## Proteins in the detergent-soluble cytoplasmic fraction of human SiHa cervical squamous carcinoma cells (rows 1–268 of 2150)

SiHa is an HPV16-positive cell line derived from squamous cell carcinoma of the uterine cervix. These cells were transfected with a scrambled control anti-miR, a negative control for experiments that silence microRNA miR-877-3p. They were then lysed in a mild NP-40 buffer, and the soluble supernatant was kept as the cytoplasmic fraction.

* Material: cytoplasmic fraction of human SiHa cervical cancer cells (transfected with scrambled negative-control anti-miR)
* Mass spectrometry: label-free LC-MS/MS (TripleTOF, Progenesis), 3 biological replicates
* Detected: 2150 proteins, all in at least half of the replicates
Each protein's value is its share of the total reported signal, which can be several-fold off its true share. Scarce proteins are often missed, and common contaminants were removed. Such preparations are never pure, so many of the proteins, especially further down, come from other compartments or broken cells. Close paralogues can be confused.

* PKM, Pyruvate kinase PKM — 55000 ppm, annotated in: cytoplasm and nucleus
* GAPDH, Glyceraldehyde-3-phosphate dehydrogenase — 27000 ppm, annotated in: cytoplasm and cytosol
* ACTB/ACTG1/ACTBL2/…, Actin, cytoplasmic 1 — 27000 ppm, annotated in: cytoplasm and cytoskeleton
* ANXA2, Annexin A2 — 18000 ppm, annotated in: secreted and extracellular space
* AKR1B1, Aldo-keto reductase family 1 member B1 — 16000 ppm, annotated in: cytoplasm
* ENO1, Alpha-enolase — 15000 ppm, annotated in: cytoplasm and cell membrane
* EEF1A1/EEF1A1P5, Elongation factor 1-alpha 1 — 12000 ppm, annotated in: cytoplasm and nucleus
* HSPA8/HSPA2, Heat shock cognate 71 kDa protein — 12000 ppm, annotated in: cytoplasm and melanosome
* NQO1, NAD(P)H dehydrogenase [quinone] 1 — 11000 ppm, annotated in: cytoplasm and cytosol
* PPIA, Peptidyl-prolyl cis-trans isomerase A — 10000 ppm, annotated in: cytoplasm and secreted
* KRT7, Keratin, type II cytoskeletal 7 — 10000 ppm, annotated in: cytoplasm
* AKR1C3, Aldo-keto reductase family 1 member C3 — 10000 ppm, annotated in: cytoplasm
* PDIA4/ZNF830/APPL1, Protein disulfide-isomerase A4 — 9800 ppm, annotated in: endoplasmic reticulum and melanosome
* ACTN4, Alpha-actinin-4 — 8700 ppm, annotated in: nucleus and cytoplasm
* UBA1, Ubiquitin-like modifier-activating enzyme 1 — 8300 ppm, annotated in: cytoplasm and mitochondrion
* LDHA/LDHAL6B, L-lactate dehydrogenase A chain — 7900 ppm, annotated in: cytoplasm
* HSPD1, 60 kDa heat shock protein, mitochondrial — 7600 ppm, annotated in: mitochondrion
* TPI1, Triosephosphate isomerase — 7300 ppm, annotated in: cytoplasm
* SLC3A2, Amino acid transporter heavy chain SLC3A2 — 7200 ppm, annotated in: apical cell membrane and cell membrane
* KRT8/KRT84/KRT80, Keratin, type II cytoskeletal 8 — 7100 ppm, annotated in: cytoplasm and nucleus
* PDIA3, Protein disulfide-isomerase A3 — 7000 ppm, annotated in: endoplasmic reticulum and melanosome
* HSPA5/SMARCC1, Endoplasmic reticulum chaperone BiP — 6900 ppm, annotated in: endoplasmic reticulum and melanosome
* PFN1, Profilin-1 — 6600 ppm, annotated in: cytoplasm and cytoskeleton
* HSP90AA1, Heat shock protein HSP 90-alpha — 6600 ppm, annotated in: nucleus and cytoplasm
* EEF2, Elongation factor 2 — 6200 ppm, annotated in: cytoplasm and nucleus
* ALDOA, Fructose-bisphosphate aldolase A — 6100 ppm, annotated in: cytoplasm and myofibril
* GPI, Glucose-6-phosphate isomerase — 5900 ppm, annotated in: cytoplasm and secreted
* TKT, Transketolase — 5500 ppm
* PGK1/FGB, Phosphoglycerate kinase 1 — 5400 ppm, annotated in: cytoplasm and cytosol
* ATP5F1B, ATP synthase F(1) complex subunit beta, mitochondrial — 5300 ppm, annotated in: mitochondrion
* TUBB, Tubulin beta chain — 5300 ppm, annotated in: cytoplasm and cytoskeleton
* P4HB, Protein disulfide-isomerase — 5300 ppm, annotated in: endoplasmic reticulum and melanosome
* HSP90AB1, Heat shock protein HSP 90-beta — 5100 ppm, annotated in: cytoplasm and melanosome
* CALR/MAP2K3, Calreticulin — 5000 ppm, annotated in: endoplasmic reticulum and cytoplasm
* HSP90B1, Endoplasmin — 4800 ppm, annotated in: endoplasmic reticulum and sarcoplasmic reticulum lumen
* HSPA1A/HSPA1B, Heat shock 70 kDa protein 1A — 4800 ppm, annotated in: cytoplasm and nucleus
* PRDX1, Peroxiredoxin-1 — 4500 ppm, annotated in: cytoplasm and melanosome
* CLTC, Clathrin heavy chain 1 — 4300 ppm, annotated in: cytoplasmic vesicle membrane and membrane
* YWHAE, 14-3-3 protein epsilon — 4200 ppm, annotated in: nucleus and cytoplasm
* HNRNPK, Heterogeneous nuclear ribonucleoprotein K — 4200 ppm, annotated in: cytoplasm and nucleus
* AHCYL2, Adenosylhomocysteinase 3 — 4100 ppm, annotated in: cytoplasm and microsome
* ACTN1, Alpha-actinin-1 — 3800 ppm, annotated in: cytoplasm and cytoskeleton
* ANXA5, Annexin A5 — 3600 ppm
* IQGAP1, Ras GTPase-activating-like protein IQGAP1 — 3500 ppm, annotated in: cell membrane and nucleus
* COPB2, Coatomer subunit beta' — 3400 ppm, annotated in: cytoplasm and cytosol
* VCP, Transitional endoplasmic reticulum ATPase — 3200 ppm, annotated in: cytoplasm and cytosol
* PEBP1, Phosphatidylethanolamine-binding protein 1 — 3100 ppm, annotated in: cytoplasm
* CANX/AURKB, Calnexin — 3100 ppm, annotated in: endoplasmic reticulum and mitochondrion
* HSPA9, Stress-70 protein, mitochondrial — 3100 ppm, annotated in: mitochondrion and nucleus
* CFL1, Cofilin-1 — 3000 ppm, annotated in: nucleus and cytoplasm
* MSN, Moesin — 2900 ppm, annotated in: cell membrane and cytoplasm
* ANXA1, Annexin A1 — 2800 ppm, annotated in: nucleus and cytoplasm
* AKT2, RAC-beta serine/threonine-protein kinase — 2800 ppm, annotated in: cytoplasm and nucleus
* EPHX1, Epoxide hydrolase 1 — 2800 ppm, annotated in: microsome membrane and endoplasmic reticulum
* KRT18/ABCC11, Keratin, type I cytoskeletal 18 — 2800 ppm, annotated in: nucleus and cytoplasm
* GOT2, Aspartate aminotransferase, mitochondrial — 2700 ppm, annotated in: mitochondrion and cell membrane
* ATP5F1A/SERPINA3, ATP synthase F(1) complex subunit alpha, mitochondrial — 2700 ppm, annotated in: mitochondrion and cell membrane
* RACK1, Small ribosomal subunit protein RACK1 — 2700 ppm, annotated in: cell membrane and cytoplasm
* GSTP1, Glutathione S-transferase P — 2700 ppm, annotated in: cytoplasm and mitochondrion
* DHX29, ATP-dependent RNA helicase DHX29 — 2700 ppm, annotated in: cytoplasm
* CCT8, T-complex protein 1 subunit theta — 2600 ppm, annotated in: cytoplasm and cytoskeleton
* EEF1A2, Elongation factor 1-alpha 2 — 2500 ppm, annotated in: endoplasmic reticulum
* FBXO2, F-box only protein 2 — 2500 ppm, annotated in: cytoplasm and microsome membrane
* IDH1, Isocitrate dehydrogenase [NADP] cytoplasmic — 2400 ppm, annotated in: cytoplasm and cytosol
* SERPINH1, Serpin H1 — 2400 ppm, annotated in: endoplasmic reticulum
* PGAM1/PGAM4, Phosphoglycerate mutase 1 — 2300 ppm
* EEF1G, Elongation factor 1-gamma — 2300 ppm
* STAT1, Signal transducer and activator of transcription 1-alpha/beta — 2200 ppm, annotated in: cytoplasm and nucleus
* G6PD, Glucose-6-phosphate 1-dehydrogenase — 2200 ppm, annotated in: cytoplasm and cytosol
* RAN, GTP-binding nuclear protein Ran — 2200 ppm, annotated in: nucleus and cytoplasm
* CPS1/TAF7, Carbamoyl-phosphate synthase [ammonia], mitochondrial — 2200 ppm, annotated in: mitochondrion and nucleus
* MTHFD1/TOPAZ1, C-1-tetrahydrofolate synthase, cytoplasmic — 2100 ppm, annotated in: cytoplasm
* ALPP, Alkaline phosphatase, placental type — 2100 ppm, annotated in: cell membrane
* HNRNPA2B1, Heterogeneous nuclear ribonucleoproteins A2/B1 — 2100 ppm, annotated in: nucleus and nucleoplasm
* PLS3, Plastin-3 — 2100 ppm, annotated in: cytoplasm
* TUBB3, Tubulin beta-3 chain — 2100 ppm, annotated in: cytoplasm and cytoskeleton
* EZR, Ezrin — 2100 ppm, annotated in: apical cell membrane and cell projection
* MDH2, Malate dehydrogenase, mitochondrial — 2100 ppm, annotated in: mitochondrion
* CCT3/CCDC170, T-complex protein 1 subunit gamma — 2000 ppm, annotated in: cytoplasm
* PPP1R12A, Protein phosphatase 1 regulatory subunit 12A — 2000 ppm, annotated in: cytoplasm and cytoskeleton
* TUBA4A, Tubulin alpha-4A chain — 2000 ppm, annotated in: cytoplasm and cytoskeleton
* HADHA, Trifunctional enzyme subunit alpha, mitochondrial — 2000 ppm, annotated in: mitochondrion
* PDIA6, Protein disulfide-isomerase A6 — 1900 ppm, annotated in: endoplasmic reticulum and cell membrane
* RPS3, Small ribosomal subunit protein uS3 — 1900 ppm, annotated in: cytoplasm and nucleus
* DSTN, Destrin — 1900 ppm
* AARS1, Alanine--tRNA ligase, cytoplasmic — 1900 ppm, annotated in: cytoplasm and nucleus
* YWHAZ, 14-3-3 protein zeta/delta — 1900 ppm, annotated in: cytoplasm and melanosome
* ZC3H14, Zinc finger CCCH domain-containing protein 14 — 1900 ppm, annotated in: nucleus and cytoplasm
* RPS3A, Small ribosomal subunit protein eS1 — 1800 ppm, annotated in: cytoplasm and nucleus
* TAGLN2, Transgelin-2 — 1800 ppm
* HNRNPU, Heterogeneous nuclear ribonucleoprotein U — 1800 ppm, annotated in: nucleus and chromosome
* YWHAQ, 14-3-3 protein theta — 1700 ppm, annotated in: cytoplasm
* CLIC1, Chloride intracellular channel protein 1 — 1700 ppm, annotated in: nucleus and cytoplasm
* CSE1L, Exportin-2 — 1700 ppm, annotated in: cytoplasm and nucleus
* MYO1C, Unconventional myosin-Ic — 1700 ppm, annotated in: cytoplasm and nucleus
* H4C1, Histone H4 — 1700 ppm, annotated in: nucleus and chromosome
* NCL, Nucleolin — 1700 ppm, annotated in: nucleus and nucleolus
* HNRNPA1, Heterogeneous nuclear ribonucleoprotein A1 — 1700 ppm, annotated in: nucleus and cytoplasm
* H2AC1/H2AC11/H2AX/…, Histone H2A type 1-A — 1700 ppm, annotated in: nucleus and chromosome
* XRCC5, X-ray repair cross-complementing protein 5 — 1700 ppm, annotated in: nucleus and nucleolus
* RPSA, Small ribosomal subunit protein uS2 — 1700 ppm, annotated in: cell membrane and cytoplasm
* CCT7, T-complex protein 1 subunit eta — 1600 ppm, annotated in: cytoplasm
* CALU, Calumenin — 1600 ppm, annotated in: endoplasmic reticulum and Golgi
* MCM2, DNA replication licensing factor MCM2 — 1600 ppm, annotated in: nucleus and chromosome
* YWHAB, 14-3-3 protein beta/alpha — 1600 ppm, annotated in: cytoplasm and melanosome
* CCT4, T-complex protein 1 subunit delta — 1600 ppm, annotated in: cytoplasm and melanosome
* HNRNPM, Heterogeneous nuclear ribonucleoprotein M — 1500 ppm, annotated in: nucleus and nucleolus
* RPL4, Large ribosomal subunit protein uL4 — 1500 ppm, annotated in: cytoplasm
* PRKCSH, Glucosidase 2 subunit beta — 1500 ppm, annotated in: endoplasmic reticulum
* RPLP0/RPLP0P6, Large ribosomal subunit protein uL10 — 1500 ppm, annotated in: nucleus and cytoplasm
* PPA1, Inorganic pyrophosphatase — 1500 ppm, annotated in: cytoplasm
* TCP1, T-complex protein 1 subunit alpha — 1500 ppm, annotated in: cytoplasm and cytosol
* OTUB1/HSDL1/ANO6, Ubiquitin thioesterase OTUB1 — 1500 ppm, annotated in: cytoplasm
* CCT2, T-complex protein 1 subunit beta — 1500 ppm, annotated in: cytoplasm
* RNPEP, Aminopeptidase B — 1500 ppm, annotated in: secreted
* SFN, 14-3-3 protein sigma — 1500 ppm, annotated in: cytoplasm and nucleus
* TARS1/LYSMD2, Threonine--tRNA ligase 1, cytoplasmic — 1500 ppm, annotated in: cytoplasm
* HADHB, Trifunctional enzyme subunit beta, mitochondrial — 1400 ppm, annotated in: mitochondrion and endoplasmic reticulum
* PSMA7, Proteasome subunit alpha type-7 — 1400 ppm, annotated in: cytoplasm and nucleus
* SET, Protein SET — 1400 ppm, annotated in: cytoplasm and cytosol
* EEF1D, Elongation factor 1-delta — 1400 ppm, annotated in: nucleus
* SND1, Staphylococcal nuclease domain-containing protein 1 — 1400 ppm, annotated in: cytoplasm and nucleus
* KARS1/ROS1, Lysine--tRNA ligase — 1400 ppm, annotated in: cytoplasm and cytosol
* NPM1, Nucleophosmin — 1400 ppm, annotated in: nucleus and nucleolus
* ISG15, Ubiquitin-like protein ISG15 — 1400 ppm, annotated in: cytoplasm and secreted
* EIF4A1, Eukaryotic initiation factor 4A-I — 1400 ppm, annotated in: cytoplasm and perinuclear region
* PRDX6, Peroxiredoxin-6 — 1400 ppm, annotated in: cytoplasm and lysosome
* RPS4X, Small ribosomal subunit protein eS4, X isoform — 1300 ppm, annotated in: cytoplasm and nucleus
* CCT6A, T-complex protein 1 subunit zeta — 1300 ppm, annotated in: cytoplasm
* SOD1, Superoxide dismutase [Cu-Zn] — 1300 ppm, annotated in: cytoplasm and nucleus
* DPYSL2, Dihydropyrimidinase-related protein 2 — 1300 ppm, annotated in: cytoplasm and cytosol
* NACA, Nascent polypeptide-associated complex subunit alpha, muscle-specific form — 1300 ppm, annotated in: cytoplasm and nucleus
* OXCT1, Succinyl-CoA:3-ketoacid coenzyme A transferase 1, mitochondrial — 1300 ppm, annotated in: mitochondrion
* RPS8, Small ribosomal subunit protein eS8 — 1300 ppm, annotated in: cytoplasm and membrane
* AHCY, Adenosylhomocysteinase — 1300 ppm, annotated in: cytoplasm and melanosome
* RANBP10, Ran-binding protein 10 — 1300 ppm, annotated in: cytoplasm and cytosol
* FSCN1, Fascin — 1300 ppm, annotated in: cytoplasm and cytosol
* RPL5, Large ribosomal subunit protein uL18 — 1300 ppm, annotated in: cytoplasm and nucleus
* PFKL, ATP-dependent 6-phosphofructokinase, liver type — 1300 ppm, annotated in: cytoplasm
* SUB1, Activated RNA polymerase II transcriptional coactivator p15 — 1300 ppm, annotated in: nucleus
* TXN, Thioredoxin — 1300 ppm, annotated in: nucleus and cytoplasm
* CCT5, T-complex protein 1 subunit epsilon — 1300 ppm, annotated in: cytoplasm and cytoskeleton
* STIP1, Stress-induced-phosphoprotein 1 — 1300 ppm, annotated in: cytoplasm and nucleus
* LGALS1, Galectin-1 — 1300 ppm, annotated in: secreted and extracellular space
* HSPA4, Heat shock 70 kDa protein 4 — 1200 ppm, annotated in: cytoplasm
* GDI2, Rab GDP dissociation inhibitor beta — 1200 ppm, annotated in: cytoplasm and membrane
* SLC7A5/SLC7A6, Large neutral amino acids transporter small subunit 1 — 1200 ppm, annotated in: apical cell membrane and cell membrane
* SLC25A3, Solute carrier family 25 member 3 — 1200 ppm, annotated in: mitochondrion
* CS, Citrate synthase, mitochondrial — 1200 ppm, annotated in: mitochondrion
* PA2G4, Proliferation-associated protein 2G4 — 1200 ppm, annotated in: cytoplasm and nucleus
* PSME2, Proteasome activator complex subunit 2 — 1100 ppm
* PRDX2, Peroxiredoxin-2 — 1100 ppm, annotated in: cytoplasm
* CPNE1, Copine-1 — 1100 ppm, annotated in: nucleus and cytoplasm
* PPIB, Peptidyl-prolyl cis-trans isomerase B — 1100 ppm, annotated in: virion and endoplasmic reticulum
* PAPSS2, Bifunctional 3'-phosphoadenosine 5'-phosphosulfate synthase 2 — 1100 ppm
* TRIM28, Transcription intermediary factor 1-beta — 1100 ppm, annotated in: nucleus
* LDHB, L-lactate dehydrogenase B chain — 1100 ppm, annotated in: cytoplasm and mitochondrion
* TSR1, Pre-rRNA-processing protein TSR1 homolog — 1100 ppm, annotated in: nucleus and nucleolus
* WARS1, Tryptophan--tRNA ligase, cytoplasmic — 1100 ppm, annotated in: cytoplasm
* TFRC, Transferrin receptor protein 1 — 1100 ppm, annotated in: cell membrane and melanosome
* ANXA4, Annexin A4 — 1100 ppm, annotated in: zymogen granule membrane
* RPS16, Small ribosomal subunit protein uS9 — 1100 ppm, annotated in: cytoplasm and nucleus
* ANXA3, Annexin A3 — 1100 ppm
* KRT19, Keratin, type I cytoskeletal 19 — 1100 ppm
* ZC3HAV1L, Zinc finger CCCH-type antiviral protein 1-like — 1100 ppm
* PGD, 6-phosphogluconate dehydrogenase, decarboxylating — 1100 ppm, annotated in: cytoplasm
* MX1, Interferon-induced GTP-binding protein Mx1 — 1100 ppm, annotated in: cytoplasm and endoplasmic reticulum
* HYOU1, Hypoxia up-regulated protein 1 — 1100 ppm, annotated in: endoplasmic reticulum
* PRDX3, Thioredoxin-dependent peroxide reductase, mitochondrial — 1000 ppm, annotated in: mitochondrion and cytoplasm
* PSME1, Proteasome activator complex subunit 1 — 1000 ppm
* PPP2R1A/PPP2R1B, Serine/threonine-protein phosphatase 2A 65 kDa regulatory subunit A alpha isoform — 1000 ppm, annotated in: cytoplasm and nucleus
* XPO1, Exportin-1 — 1000 ppm, annotated in: cytoplasm and nucleus
* UGDH, UDP-glucose 6-dehydrogenase — 1000 ppm
* VCL, Vinculin — 1000 ppm, annotated in: cell membrane and cell junction
* ITGB1, Integrin beta-1 — 1000 ppm, annotated in: cell membrane and cell projection
* KPNB1, Importin subunit beta-1 — 1000 ppm, annotated in: cytoplasm and nucleus
* ACAT1, Acetyl-CoA acetyltransferase, mitochondrial — 1000 ppm, annotated in: mitochondrion
* ASS1, Argininosuccinate synthase — 1000 ppm, annotated in: cytoplasm and cytosol
* TTN/GPATCH11/SIMC1, Titin — 1000 ppm, annotated in: cytoplasm and nucleus
* HSD17B10, 3-hydroxyacyl-CoA dehydrogenase type-2 — 990 ppm, annotated in: mitochondrion
* RPS11, Small ribosomal subunit protein uS17 — 990 ppm, annotated in: cytoplasm and nucleus
* CAP1, Adenylyl cyclase-associated protein 1 — 990 ppm, annotated in: cell membrane
* APEX1, DNA repair nuclease/redox regulator APEX1 — 980 ppm, annotated in: nucleus and nucleolus
* TALDO1, Transaldolase — 980 ppm, annotated in: nucleus and cytoplasm
* CAND1, Cullin-associated NEDD8-dissociated protein 1 — 970 ppm, annotated in: cytoplasm and nucleus
* MCM6, DNA replication licensing factor MCM6 — 970 ppm, annotated in: nucleus and chromosome
* PTGES3, Prostaglandin E synthase 3 — 960 ppm, annotated in: cytoplasm
* CRNKL1, Crooked neck-like protein 1 — 960 ppm, annotated in: nucleus
* LTA4H, Leukotriene A-4 hydrolase — 960 ppm, annotated in: cytoplasm
* SDHA/CCDC120, Succinate dehydrogenase [ubiquinone] flavoprotein subunit, mitochondrial — 960 ppm, annotated in: mitochondrion
* MCM7, DNA replication licensing factor MCM7 — 940 ppm, annotated in: nucleus and chromosome
* HSPB1, Heat shock protein beta-1 — 930 ppm, annotated in: cytoplasm and nucleus
* PTBP1/PTBP3, Polypyrimidine tract-binding protein 1 — 920 ppm, annotated in: nucleus
* COPA, Coatomer subunit alpha — 910 ppm, annotated in: cytoplasm and Golgi
* ATP1A1, Sodium/potassium-transporting ATPase subunit alpha-1 — 910 ppm, annotated in: cell membrane and basolateral cell membrane
* RPL6, Large ribosomal subunit protein eL6 — 910 ppm, annotated in: cytoplasm and cytosol
* HMGB1, High mobility group protein B1 — 900 ppm, annotated in: nucleus and chromosome
* RPL7A, Large ribosomal subunit protein eL8 — 890 ppm, annotated in: cytoplasm
* PCNA, Proliferating cell nuclear antigen — 890 ppm, annotated in: nucleus
* TNPO1/TNPO2, Transportin-1 — 890 ppm, annotated in: cytoplasm and nucleus
* DDX3X, ATP-dependent RNA helicase DDX3X — 890 ppm, annotated in: cell membrane and nucleus
* CALM1/CALM2/CALM3, Calmodulin-1 — 890 ppm, annotated in: cytoplasm and cytoskeleton
* RPL12, Large ribosomal subunit protein uL11 — 890 ppm, annotated in: cytoplasm
* PRDX5, Peroxiredoxin-5, mitochondrial — 890 ppm, annotated in: mitochondrion and cytoplasm
* C1QBP, Complement component 1 Q subcomponent-binding protein, mitochondrial — 880 ppm, annotated in: mitochondrion and nucleus
* PLEC/SRPK2, Plectin — 870 ppm, annotated in: cytoplasm and cytoskeleton
* PAICS, Bifunctional phosphoribosylaminoimidazole carboxylase/phosphoribosylaminoimidazole succinocarboxamide synthetase — 860 ppm
* PABPC1, Polyadenylate-binding protein 1 — 860 ppm, annotated in: cytoplasm and stress granule
* PRMT1, Protein arginine N-methyltransferase 1 — 860 ppm, annotated in: nucleus and nucleoplasm
* RPL14/LHX2, Large ribosomal subunit protein eL14 — 860 ppm, annotated in: cytoplasm
* EIF5A/EIF5A2, Eukaryotic translation initiation factor 5A-1 — 860 ppm, annotated in: cytoplasm and nucleus
* LAP3, Cytosol aminopeptidase — 860 ppm, annotated in: cytoplasm
* RPL13, Large ribosomal subunit protein eL13 — 850 ppm, annotated in: cytoplasm
* TUBB6, Tubulin beta-6 chain — 850 ppm, annotated in: cytoplasm and cytoskeleton
* SSB, Lupus La protein — 850 ppm, annotated in: nucleus
* PGM1, Phosphoglucomutase-1 — 850 ppm, annotated in: cytoplasm
* RPL3, Large ribosomal subunit protein uL3 — 850 ppm, annotated in: nucleus and nucleolus
* ETFA, Electron transfer flavoprotein subunit alpha, mitochondrial — 850 ppm, annotated in: mitochondrion
* CBR1, Carbonyl reductase [NADPH] 1 — 850 ppm, annotated in: cytoplasm
* RPS2, Small ribosomal subunit protein uS5 — 850 ppm, annotated in: cytoplasm and nucleus
* TXNDC5, Thioredoxin domain-containing protein 5 — 850 ppm, annotated in: endoplasmic reticulum
* HNRNPC, Heterogeneous nuclear ribonucleoproteins C1/C2 — 850 ppm, annotated in: nucleus
* ETFB, Electron transfer flavoprotein subunit beta — 840 ppm, annotated in: mitochondrion
* DDX17, Probable ATP-dependent RNA helicase DDX17 — 840 ppm, annotated in: nucleus and nucleolus
* GARS1, Glycine--tRNA ligase — 840 ppm, annotated in: cytoplasm and cell projection
* WDR1, WD repeat-containing protein 1 — 840 ppm, annotated in: cytoplasm and cytoskeleton
* ACOT7, Cytosolic acyl coenzyme A thioester hydrolase — 830 ppm, annotated in: cytoplasm and cytosol
* RPL10A, Large ribosomal subunit protein uL1 — 830 ppm, annotated in: cytoplasm
* TXNRD1/TXNRD3, Thioredoxin reductase 1, cytoplasmic — 830 ppm, annotated in: cytoplasm and nucleus
* RPN1, Dolichyl-diphosphooligosaccharide--protein glycosyltransferase subunit 1 — 820 ppm, annotated in: endoplasmic reticulum and melanosome
* VPS35, Vacuolar protein sorting-associated protein 35 — 820 ppm, annotated in: cytoplasm and membrane
* LGALS3, Galectin-3 — 820 ppm, annotated in: cytoplasm and nucleus
* RPS12, Small ribosomal subunit protein eS12 — 810 ppm, annotated in: cytoplasm and nucleus
* ARHGDIA, Rho GDP-dissociation inhibitor 1 — 810 ppm, annotated in: cytoplasm
* FLOT1, Flotillin-1 — 810 ppm, annotated in: cell membrane and endosome
* RPL24, Large ribosomal subunit protein eL24 — 800 ppm, annotated in: cytoplasm
* GANAB, Neutral alpha-glucosidase AB — 800 ppm, annotated in: endoplasmic reticulum and Golgi
* NOC2L, Nucleolar complex protein 2 homolog — 800 ppm, annotated in: nucleus and nucleoplasm
* HNRNPA3, Heterogeneous nuclear ribonucleoprotein A3 — 790 ppm, annotated in: nucleus
* TPD52L2, Tumor protein D54 — 790 ppm
* PCBP1, Poly(rC)-binding protein 1 — 790 ppm, annotated in: nucleus and cytoplasm
* MAPRE1/MAPRE2/MAPRE3, Microtubule-associated protein RP/EB family member 1 — 790 ppm, annotated in: cytoplasm and cytoskeleton
* SKP1, S-phase kinase-associated protein 1 — 790 ppm
* ERP29, Endoplasmic reticulum resident protein 29 — 780 ppm, annotated in: endoplasmic reticulum and melanosome
* MCM3, DNA replication licensing factor MCM3 — 780 ppm, annotated in: nucleus and chromosome
* ACADVL, Very long-chain specific acyl-CoA dehydrogenase, mitochondrial — 770 ppm, annotated in: mitochondrion
* TGM2, Protein-glutamine gamma-glutamyltransferase 2 — 760 ppm, annotated in: cytoplasm and cytosol
* TUBB4B, Tubulin beta-4B chain — 760 ppm, annotated in: cytoplasm and cytoskeleton
* SRSF7, Serine/arginine-rich splicing factor 7 — 760 ppm, annotated in: nucleus and cytoplasm
* MDH1, Malate dehydrogenase, cytoplasmic — 750 ppm, annotated in: cytoplasm and cytosol
* TUFM, Elongation factor Tu, mitochondrial — 750 ppm, annotated in: mitochondrion
* ACLY, ATP-citrate synthase — 740 ppm, annotated in: cytoplasm and cytosol
* NSUN2/ERG/UCKL1/…, RNA cytosine C(5)-methyltransferase NSUN2 — 740 ppm, annotated in: nucleus and nucleolus
* TRIM29, Tripartite motif-containing protein 29 — 730 ppm, annotated in: cytoplasm and lysosome
* RPL9/PLCXD1, Large ribosomal subunit protein uL6 — 730 ppm, annotated in: cytoplasm
* CAPZB, Capping protein (Actin filament) muscle Z-line, beta, isoform CRA_a — 730 ppm
* DDB1, DNA damage-binding protein 1 — 720 ppm, annotated in: cytoplasm and nucleus
* LRPPRC, Leucine-rich PPR motif-containing protein, mitochondrial — 720 ppm, annotated in: mitochondrion and nucleus
* ATL3, Atlastin-3 — 720 ppm, annotated in: endoplasmic reticulum
* HSPE1, 10 kDa heat shock protein, mitochondrial — 720 ppm, annotated in: mitochondrion
* PRMT5, Protein arginine N-methyltransferase 5 — 720 ppm, annotated in: cytoplasm and nucleus
* UQCRC1, Cytochrome b-c1 complex subunit 1, mitochondrial — 720 ppm, annotated in: mitochondrion
* ACO2, Aconitate hydratase, mitochondrial — 710 ppm, annotated in: mitochondrion
* PARP1, Poly [ADP-ribose] polymerase 1 — 710 ppm, annotated in: chromosome and nucleus
* CALD1, Caldesmon — 710 ppm, annotated in: cytoplasm and cytoskeleton
* GART, Trifunctional purine biosynthetic protein adenosine-3 — 700 ppm
* SUPT16H/VPS36, FACT complex subunit SPT16 — 700 ppm, annotated in: nucleus and chromosome
* DARS1, Aspartate--tRNA ligase, cytoplasmic — 700 ppm, annotated in: cytoplasm and cytosol

Glycolytic enzymes lead the list, with pyruvate kinase PKM highest, followed by GAPDH, enolase, triosephosphate isomerase and aldolase, alongside actin and chaperones. The simple epithelial keratins KRT7 and KRT8 rank high, consistent with a carcinoma line. Detoxifying reductases AKR1B1, AKR1C3 and NQO1 are also prominent, and ER chaperones such as BiP, calreticulin and the protein disulfide-isomerases show that this detergent fraction includes membrane organelles.